Agrobacterium tumefaciens At564A proteome: blended Nicotiana benthamiana leaves versus agroinfiltration medium

Cells of the C58-derived, trastuzumab-vector-carrying Agrobacterium tumefaciens strain At564A were held for 24 h in the dark in agroinfiltration medium, either alone or with 40 mg/mL blended Nicotiana benthamiana leaves. The leaf material was filtered out before the bacteria were pelleted. The aim was to see whether plant tissue can stand in for the chemical virulence inducer acetosyringone.

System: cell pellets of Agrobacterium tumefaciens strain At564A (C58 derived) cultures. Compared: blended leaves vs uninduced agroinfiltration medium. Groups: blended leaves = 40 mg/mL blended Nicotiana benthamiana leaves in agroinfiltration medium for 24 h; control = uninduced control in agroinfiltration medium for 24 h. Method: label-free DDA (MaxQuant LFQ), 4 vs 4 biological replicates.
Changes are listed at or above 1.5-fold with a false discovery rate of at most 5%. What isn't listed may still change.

Of 2137 proteins compared, 116 were higher and 54 lower in “blended leaves” than in “control”.

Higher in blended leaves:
gene,protein_name,fold_change,replicates_agreeing
aceA,Isocitrate lyase,180-fold,4/4
Atu3504,"ABC transporter, substrate binding protein (Sulfate)",110-fold,4/4
Atu3311,Phosphomannose isomerase,25-fold,3/3
norD,Nitric oxide reductase NorD protein,23-fold,4/4
nirK,Copper-containing nitrite reductase,19-fold,4/4
Atu4400,Ferrienterobactin-like protein,18-fold,4/4
Atu3274,AcrB/AcrD/AcrF family protein,17-fold,4/4
Atu3675,"Peptide synthetase, siderophore biosynthesis protein",12-fold,4/4
glcE,Glycolate oxidase subunit,12-fold,4/4
norC,"Nitric oxide reductase, cytochrome c-containing subunit",10-fold,4/4
Atu3670,Siderophore biosynthesis protein,9.2-fold,4/4
Atu3684,Siderophore biosynthesis protein,9.1-fold,3/3
Atu0606,Uncharacterized protein,8.8-fold,4/4
Atu4403,"ABC transporter, nucleotide binding/ATPase protein (Anion)",8.7-fold,4/4
rimJ,Ribosomal-protein (S5)-alanine N-acetyltransferase,8.7-fold,4/4
phrA,Deoxyribodipyrimidine photo-lyase,7.9-fold,4/4
norQ,Nitric oxide reductase NorQ protein,7.7-fold,4/4
Atu4739,Flavin-containing monooxygenase,6.7-fold,2/2
Atu3925,FAD-dependent pyridine nucleotide-disulfide oxidoreductase,6.4-fold,4/4
Atu4401,ABC transporter substrate-binding protein,6.2-fold,4/4
sigD,ECF family sigma factor,6.2-fold,4/4
emrA,Multidrug resistance efflux pump,5.8-fold,4/4
Atu0781,UPF0301 protein Atu0781,5.8-fold,2/2
Atu3683,"Peptide synthetase, siderophore biosynthesis protein",5.7-fold,4/4
prxC,Non-heme chloroperoxidase,5.3-fold,4/4
Atu3815,"Transcriptional regulator, GntR family",4.8-fold,4/4
Atu0242,Carbon-nitrogen hydrolase,4.1-fold,2/2
Atu3673,Siderophore biosynthesis protein,4-fold,4/4
Atu3678,Putative siderophore biosynthesis protein,3.9-fold,4/4
Atu0820,"ABC transporter, substrate binding protein (Sulfate)",3.9-fold,4/4
Atu4383,Short-chain dehydrogenase,3.8-fold,3/3
Atu3677,"Polyketide synthase, siderophore biosynthesis protein",3.8-fold,4/4
kdpB,Potassium-transporting ATPase ATP-binding subunit,3.7-fold,2/2
panD,Aspartate 1-decarboxylase,3.5-fold,4/4
Atu1009,DUF2147 domain-containing protein,3.5-fold,3/3
Atu2283,Pseudoazurin,3.5-fold,4/4
Atu3147,Oxidoreductase,3.1-fold,3/3
Atu3681,"Polyketide synthetase, siderophore biosynthesis protein",3.1-fold,4/4
Atu3671,Siderophore biosynthesis protein,3-fold,4/4
Atu1468,YncI copper-binding domain-containing protein,3-fold,4/4
Atu3672,"Polyketide synthase, siderophore biosynthesis protein",3-fold,4/4
Atu3348,Xylose isomerase-like TIM barrel domain-containing protein,3-fold,4/4
Atu2287,Outer membrane heme receptor,3-fold,4/4
Atu2469,C4-dicarboxylate ABC transporter substrate-binding protein,2.9-fold,4/4
Atu3676,Putative siderophore biosynthesis protein,2.9-fold,4/4
Atu2193,DUF2188 domain-containing protein,2.8-fold,4/4
Atu4535,"ABC transporter, substrate binding protein (Amino acid)",2.8-fold,4/4
Atu4736,Methyl-accepting chemotaxis protein,2.8-fold,4/4
nah,Salicylate hydroxylase,2.7-fold,4/4
Atu1654,Nitroreductase,2.6-fold,3/3
Atu3682,"Non-ribosomal peptide synthetase, siderophore biosynthesis protein",2.6-fold,4/4
attM,N-acyl homoserine lactonase AttM,2.5-fold,4/4
Atu8201,DUF2158 domain-containing protein,2.5-fold,4/4
ros,Transcriptional regulator,2.4-fold,4/4
hmuT,"ABC transporter, substrate binding protein (Hemin)",2.3-fold,4/4
Atu0288,Imelysin-like domain-containing protein,2.3-fold,4/4
Atu3546,DUF945 domain-containing protein,2.3-fold,4/4
Atu4168,DUF883 domain-containing protein,2.3-fold,4/4
Atu3861,Acyl-CoA hydrolase,2.3-fold,4/4
soxD,Sarcosine oxidase delta subunit,2.2-fold,4/4
dacF,Penicillin-binding protein dacf,2.2-fold,4/4
modA,"ABC transporter, substrate binding protein (Molybdate)",2.2-fold,4/4
Atu0804,Proton/glutamate transport protein,2.2-fold,4/4
nifR,tRNA-dihydrouridine synthase,2.2-fold,4/4
Atu1647,"ABC transporter, membrane spanning protein",2.2-fold,4/4
Atu3742,Regulator of CtrA degradation,2.2-fold,4/4
rctA,Transcriptional regulator protein,2.1-fold,4/4
mmsA,Methylmalonate-semialdehyde dehydrogenase,2.1-fold,4/4
Atu2462,Heme utilization cystosolic carrier protein HutX,2.1-fold,4/4
flaA,Flagellin,2.1-fold,4/4
Atu2454,Iron-chelator utilization protein,2.1-fold,4/4
fixP,Cbb3-type cytochrome c oxidase subunit,2.1-fold,4/4
adhP,Alcohol dehydrogenase,2-fold,4/4
dskA,DnaK suppressor protein,2-fold,4/4
exbB,Biopolymer transport protein,2-fold,4/4
Atu0492,Alkyl hydroperoxide reductase AhpD,2-fold,4/4
Atu0983,Carboxymuconolactone decarboxylase-like domain-containing protein,1.9-fold,4/4
Atu3392,Methyltransferase,1.9-fold,4/4
Atu4666,HlyD family secretion protein,1.8-fold,4/4
fbpA,"ABC transporter, substrate binding protein (Iron)",1.8-fold,4/4
Atu3390,"ABC transporter, substrate binding protein (Iron)",1.8-fold,4/4
fbcF,Ubiquinol-cytochrome c reductase iron-sulfur subunit,1.8-fold,4/4
hemO,Heme oxygenase,1.8-fold,4/4
Atu2787,DUF1737 domain-containing protein,1.8-fold,4/4
Atu3687,TonB-dependent receptor,1.8-fold,4/4
aldA,Aldehyde dehydrogenase,1.8-fold,4/4
sco1,Membrane protein,1.8-fold,4/4
Atu0202,"ABC transporter, substrate binding protein (Iron)",1.7-fold,4/4
Atu2284,DUF2333 domain-containing protein,1.7-fold,4/4
Atu4081,Aspartate racemase,1.7-fold,3/3
mscL,Large-conductance mechanosensitive channel,1.7-fold,4/4
Atu3357,"ABC transporter, substrate binding protein (Amino acid)",1.7-fold,4/4
bioA,Adenosylmethionine-8-amino-7-oxononanoate aminotransferase,1.7-fold,4/4
dps,DNA protection during starvation protein,1.7-fold,4/4
Atu3752,DUF465 domain-containing protein,1.6-fold,4/4
Atu3032,Uncharacterized protein,1.6-fold,4/4
betA,Oxygen-dependent choline dehydrogenase,1.6-fold,4/4
Atu0904,Universal stress protein,1.6-fold,4/4
flaB,Flagellin,1.6-fold,4/4
Atu1744,Nitroreductase family protein,1.6-fold,4/4
Atu2380,Globin,1.6-fold,4/4
fla,Flagellin,1.6-fold,4/4
ccmE,Cytochrome c-type biogenesis protein CcmE,1.6-fold,4/4
Atu4489,Outer membrane lipoprotein,1.5-fold,4/4
sodBI,Superoxide dismutase,1.5-fold,4/4

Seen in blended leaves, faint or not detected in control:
gene_name,protein,replicates_detected
lhpI,Cis-3-hydroxy-L-proline dehydratase,4/4
Atu3777,Outer membrane beta-barrel protein,4/4
Atu5547,Metallo-beta-lactamase superfamily protein,4/4
celB,Cyclic di-GMP-binding protein,4/4
Atu4638,Two component response regulator,4/4
Atu3107,"Transcriptional regulator, LacI family",4/4
Atu5521,"ABC transporter, nucleotide binding/ATPase protein (Branched chain amino acid)",4/4
Atu4399,Uncharacterized protein,4/4
Atu4398,Ubiquinone biosynthesis protein UbiV,4/4
Atu5196,"L,D-TPase catalytic domain-containing protein",4/4
Atu4396,SCP2 domain-containing protein,4/4

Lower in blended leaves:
symbol,protein_name,fold_change,replicates_agreeing
Atu2054,AcrB/AcrD/AcrF family protein,7.9-fold,3/3
poxA,Lysyl-tRNA synthetase,5.9-fold,3/3
dnaE,DNA-directed DNA polymerase,4.9-fold,3/3
smc,Chromosome partition protein Smc,4.8-fold,4/4
afuA,"ABC transporter, substrate binding protein (Iron)",4.7-fold,3/3
ordL,Oxidoreductase,4.6-fold,3/3
uxuB,Mannitol dehydrogenase,4-fold,3/3
tphA,MFS permease,3.7-fold,2/2
exoL,Succinoglycan biosynthesis protein,3.5-fold,4/4
Atu1143,Hda lid domain-containing protein,3.5-fold,4/4
amiA,N-acetylmuramoyl-L-alanine amidase,3.4-fold,3/3
ttcA,tRNA-cytidine(32) 2-sulfurtransferase,3.3-fold,4/4
Atu2717,Thiamine diphosphokinase,2.9-fold,3/3
Atu3164,Galactitol 2-dehydrogenase,2.8-fold,2/2
tsaD,tRNA N6-adenosine threonylcarbamoyltransferase,2.6-fold,4/4
Atu2005,Peptidase,2.6-fold,3/3
Atu3967,"ABC transporter, substrate binding protein (Sugar)",2.5-fold,4/4
Atu4740,Zinc-binding dehydrogenase,2.4-fold,4/4
Atu1615,"L,D-TPase catalytic domain-containing protein",2.3-fold,4/4
Atu4523,"ABC transporter, membrane spanning protein (Oligopeptide)",2.2-fold,4/4
Atu0937,Copper transporting ATPase,2.2-fold,3/3
truA,tRNA pseudouridine synthase A,2.2-fold,3/3
Atu8044,DUF551 domain-containing protein,2.2-fold,4/4
Atu3517,Acetyltransferase,2.1-fold,4/4
radA,DNA repair protein RadA,2.1-fold,3/3
Atu2254,DUF58 domain-containing protein,2.1-fold,4/4
dnaX,DNA polymerase III subunit gamma/tau,2-fold,4/4
Atu2055,HlyD family secretion protein,2-fold,3/3
ispH,4-hydroxy-3-methylbut-2-enyl diphosphate reductase,2-fold,4/4
Atu3965,Oxidoreductase,2-fold,4/4
Atu2708,MFS permease,2-fold,4/4
sitB,"ABC transporter, nucleotide binding/ATPase protein (Iron)",1.9-fold,4/4
hspL,Small heat shock protein,1.9-fold,4/4
fixH,Nitrogen fixation protein FixH,1.9-fold,4/4
Atu0262,Acetyltransferase,1.8-fold,4/4
Atu2335,DoxX family protein,1.8-fold,4/4
pdxA,4-hydroxythreonine-4-phosphate dehydrogenase,1.7-fold,3/3
Atu0797,Hydrolase,1.6-fold,4/4
Atu5516,Uncharacterized protein,1.6-fold,4/4
moaB,Molybdenum cofactor biosynthesis protein B,1.6-fold,4/4
pxpA1,5-oxoprolinase subunit A 1,1.5-fold,4/4

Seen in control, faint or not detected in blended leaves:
gene_name,description,replicates_detected
prp1,Serine/threonine protein phosphatase I,4/4
nadA,Quinolinate synthase,4/4
uvrC,UvrABC system protein C,4/4
glf,UDP-galactopyranose mutase,4/4
phzC,Phenazine biosynthesis protein,4/4
Atu3827,"Transcriptional regulator, LysR family",4/4
Atu8169,Activator of Hsp90 ATPase homologue 1/2-like C-terminal domain-containing protein,4/4
Atu5386,"Transcriptional regulator, TetR family",4/4
Atu4370,"ABC transporter, nucleotide binding/ATPase protein (Sugar)",4/4
ccrM,Methyltransferase,4/4
ina,Ice nucleation-like protein,4/4
Atu1738,"ABC transporter, nucleotide binding/ATPase protein",4/4
Atu1219,DUF982 domain-containing protein,4/4

Isocitrate lyase, a sulfate-binding ABC transporter protein (Atu3504), siderophore biosynthesis enzymes and the nitrite and nitric oxide reductases rise strongly, much as they do with leaf extract. Fewer bacterial proteins were measured in these samples, possibly because residual plant material diluted them. Some proteins seen only in the control may therefore reflect lower detection depth rather than true loss.